## Katanin p80 WD40 repeat-containing subunit B1 (KATNB1), Chlorocebus sabaeus

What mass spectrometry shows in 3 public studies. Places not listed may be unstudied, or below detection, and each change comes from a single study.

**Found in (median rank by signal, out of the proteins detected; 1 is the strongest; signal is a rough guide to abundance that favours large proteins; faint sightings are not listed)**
* Vero E6 cells	no. 2200 of 5100 (2 studies, 2100 to 2300)
* Vero E6 cells (Chlorocebus sabaeus with Severe acute respiratory syndrome coronavirus 2)	no. 2300 of 5200 (2 studies)
* COS-7 cells	no. 4700 of 7900 (1 study)